Mouse embryonic stem cells one day after withdrawal of the GSK3 inhibitor from 2iL, versus 2iL

Mouse E14Tg2a embryonic stem cells grown in 2iL were switched for one day to serum-free medium containing PD0325901 and LIF but no CHIR99021, and compared with cells kept in 2iL. CHIR99021 inhibits GSK3 and so stabilises β-catenin. Withdrawing it removes this Wnt-like signal while MEK stays blocked.

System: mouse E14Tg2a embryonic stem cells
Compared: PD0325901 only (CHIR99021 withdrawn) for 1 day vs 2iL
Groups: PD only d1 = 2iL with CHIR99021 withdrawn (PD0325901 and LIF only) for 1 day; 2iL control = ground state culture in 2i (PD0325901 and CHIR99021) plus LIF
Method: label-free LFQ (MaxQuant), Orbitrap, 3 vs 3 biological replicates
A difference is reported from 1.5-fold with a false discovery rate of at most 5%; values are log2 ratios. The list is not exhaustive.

Of 3962 proteins tested, 41 were higher and 24 lower in “PD only d1” than in “2iL control”.

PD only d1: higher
symbol	accession	protein	log2 ratio	replicates agreeing
Nedd8	P29595	Ubiquitin-like protein NEDD8	+2.3	3/3
Crabp2	P22935	Cellular retinoic acid-binding protein 2	+2.2	3/3
Dnmt3l	Q9CWR8	DNA (cytosine-5)-methyltransferase 3-like	+1.7	3/3
Dnmt3b	O88509	DNA (cytosine-5)-methyltransferase 3B	+1.7	3/3
Rhox9	Q9EQM5	Homeobox protein GPBOX	+1.6	3/3
Smim26	Q3V460	Gene model 561, (NCBI)	+1.6	3/3
Lrp2	A2ARV4	Low-density lipoprotein receptor-related protein 2	+1.3	3/3
Peg3	Q3URU2	Paternally-expressed gene 3 protein	+1.2	3/3
Col18a1	P39061	Collagen alpha-1(XVIII) chain	+1.2	3/3
Dnmt3a	O88508	DNA (cytosine-5)-methyltransferase 3A	+1.2	3/3
B4galnt3	Q6L8S8	Beta-1,4-N-acetylgalactosaminyltransferase 3	+1.1	3/3
Hp1bp3	Q3TEA8	Heterochromatin protein 1-binding protein 3	+1.1	3/3
Cks1b	P61025	Cyclin-dependent kinases regulatory subunit 1	+1.0	3/3
Cnn2	Q08093	Calponin-2	+1.0	3/3
Ppie	Q9QZH3	Peptidyl-prolyl cis-trans isomerase E	+1.0	3/3
Tcf7l1	Q9Z1J1	Transcription factor 7-like 1	+1.0	3/3
Anxa2	P07356	Annexin A2	+1.0	3/3
Apool	Q78IK4	MICOS complex subunit Mic27	+0.9	3/3
Fth1	P09528	Ferritin heavy chain	+0.9	3/3
Gpd1l	Q3ULJ0	Glycerol-3-phosphate dehydrogenase 1-like protein	+0.9	3/3
Utf1	Q6J1H4	Undifferentiated embryonic cell transcription factor 1	+0.9	3/3
Crmp1	Q6P1J1	Dihydropyrimidinase-related protein 1	+0.8	3/3
Pdk1	Q8BFP9	[Pyruvate dehydrogenase (acetyl-transferring)] kinase isozyme 1, mitochondrial	+0.8	3/3
Hexim1	Q8R409	Protein HEXIM1	+0.8	3/3
Emb	P21995	Embigin	+0.8	3/3
Obsl1	D3YYU8	Obscurin-like protein 1	+0.8	3/3
Cox5a	P12787	Cytochrome c oxidase subunit 5A, mitochondrial	+0.8	3/3
Hspa1b	P17879	Heat shock 70 kDa protein 1B	+0.8	3/3
Ca2	P00920	Carbonic anhydrase 2	+0.8	3/3
Palm3	A2TJV2	Paralemmin-3	+0.8	3/3
N4bp1	Q6A037	NEDD4-binding protein 1	+0.8	3/3
Ndufb9	Q9CQJ8	NADH dehydrogenase [ubiquinone] 1 beta subcomplex subunit 9	+0.8	3/3
Hsd17b11	Q9EQ06	Estradiol 17-beta-dehydrogenase 11	+0.7	3/3
Crip2	Q9DCT8	Cysteine-rich protein 2	+0.7	3/3
Chchd2	Q9D1L0	Coiled-coil-helix-coiled-coil-helix domain-containing protein 2	+0.7	3/3
Rbpms	Q9WVB0	RNA-binding protein with multiple splicing	+0.7	3/3
Csrp2	P97314	Cysteine and glycine-rich protein 2	+0.7	3/3
Uchl1	Q9R0P9	Ubiquitin carboxyl-terminal hydrolase isozyme L1	+0.7	3/3
Usp28	Q5I043	Ubiquitin carboxyl-terminal hydrolase 28	+0.6	3/3
Tmem97	Q8VD00	Sigma intracellular receptor 2	+0.6	3/3
Lire1	P11260	LINE-1 retrotransposable element ORF1 protein	+0.6	3/3

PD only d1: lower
gene	accession	description	log2 ratio	replicates agreeing
Tes	P47226	Testin	-1.2	3/3
Kit	P05532	Mast/stem cell growth factor receptor Kit	-1.2	2/2
Ggt1	Q60928	Glutathione hydrolase 1 proenzyme	-1.1	2/2
Tdrp	Q8C5P7	Testis development-related protein	-1.1	3/3
Ptgfrn	Q9WV91	Prostaglandin F2 receptor negative regulator	-1.1	3/3
Smtnl2	Q8CI12	Smoothelin-like protein 2	-1.1	3/3
Lefty2	P57785	Left-right determination factor 2	-1.0	3/3
Nfatc2ip	O09130	NFATC2-interacting protein	-1.0	3/3
Tet2	Q4JK59	Methylcytosine dioxygenase TET2	-1.0	3/3
Bdh1	Q80XN0	D-beta-hydroxybutyrate dehydrogenase, mitochondrial	-1.0	3/3
Oas1a	P11928	2'-5'-oligoadenylate synthase 1A	-0.9	3/3
Aurkc	O88445	Aurora kinase C	-0.8	3/3
Gabarapl2	P60521	Gamma-aminobutyric acid receptor-associated protein-like 2	-0.8	3/3
Cpt1a	P97742	Carnitine O-palmitoyltransferase 1, liver isoform	-0.8	3/3
Alpl	P09242	Alkaline phosphatase, tissue-nonspecific isozyme	-0.8	3/3
Esd	Q9R0P3	S-formylglutathione hydrolase	-0.8	3/3
Klhl22	Q99JN2	Kelch-like protein 22	-0.8	3/3
Adgre5	Q9Z0M6	Adhesion G protein-coupled receptor E5	-0.7	3/3
Csnk1d	Q9DC28	Casein kinase I isoform delta	-0.7	3/3
Slc35f2	Q7TML3	Solute carrier family 35 member F2	-0.7	3/3
Ccdc22	Q9JIG7	Coiled-coil domain-containing protein 22	-0.6	3/3
Magoh/Magohb	P61327	Protein mago nashi homolog	-0.6	3/3
Asns	Q61024	Asparagine synthetase [glutamine-hydrolyzing]	-0.6	3/3
Bcat1	P24288	Branched-chain-amino-acid aminotransferase, cytosolic	-0.6	3/3

The Wnt-repressed transcription factor TCF7L1 is about twofold higher once CHIR99021 is removed, which fits the loss of β-catenin signalling. DNMT3A, DNMT3B and DNMT3L also rise. Cellular retinoic acid-binding protein 2 (CRABP2) is among the strongest increases.